# Caenorhabditis elegans rpn-8 (26S proteasome non-ATPase regulatory subunit 7)

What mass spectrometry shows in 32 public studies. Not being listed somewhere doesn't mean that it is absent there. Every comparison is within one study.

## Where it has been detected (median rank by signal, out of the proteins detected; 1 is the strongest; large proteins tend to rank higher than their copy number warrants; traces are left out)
embryo	no. 130 of 1900 (1 study)
gonad	no. 400 of 2500 (1 study)
whole animal	no. 540 of 4300 (5 studies, 86 to 590)
larva	no. 480 of 3300 (1 study)
dauer larva	no. 480 of 3100 (1 study)
whole organism	no. 550 of 4100 (6 studies, 480 to 1500)
whole body	no. 540 of 3300 (8 studies, middle half 320 to 810)
young adult	no. 630 of 3000 (4 studies, 410 to 1100)
intestine	no. 660 of 2100 (1 study)
adult worm	no. 660 of 2100 (1 study)
germline	no. 410 of 720 (1 study)
whole worm	no. 630 of 1400 (1 study)
L4 larva	no. 720 of 1700 (1 study)

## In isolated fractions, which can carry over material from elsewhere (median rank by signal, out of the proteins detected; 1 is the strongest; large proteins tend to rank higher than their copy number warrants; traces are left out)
whole animal, insoluble fraction	no. 520 of 3900 (1 study)
whole-animal lysate, soluble fraction	no. 710 of 4000 (1 study)
whole-animal lysate, insoluble fraction	no. 620 of 2700 (1 study)
whole animal, polysomes	no. 650 of 2900 (1 study)

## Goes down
whole adult C. elegans worms; day 15 vs day 1 of adulthood, wild type: 1.5× (n=4)

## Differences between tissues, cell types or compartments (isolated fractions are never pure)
Caenorhabditis elegans; gonad vs intestine, single-worm tissue: 1.6× higher (n=6)